Title: LOC100798134 Glucose-6-phosphate isomerase, Glycine max

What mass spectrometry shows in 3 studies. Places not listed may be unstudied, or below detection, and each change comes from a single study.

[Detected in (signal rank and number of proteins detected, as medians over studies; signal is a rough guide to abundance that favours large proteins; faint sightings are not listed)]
• tofu  no. 660 of 1300 (1 study)
• alternative protein food  no. 2800 of 4300 (1 study)

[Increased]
• roots including hypocotyl of 4-day-old soybean seedlings, cultivar Enrei; flooding (2 days) vs non-flooded, in wild type: 4.5× (n=3)
• roots including hypocotyl of 4-day-old soybean seedlings, flooding-tolerant mutant line; flooding (2 days) vs non-flooded, in mutant line: 5.5× (n=3)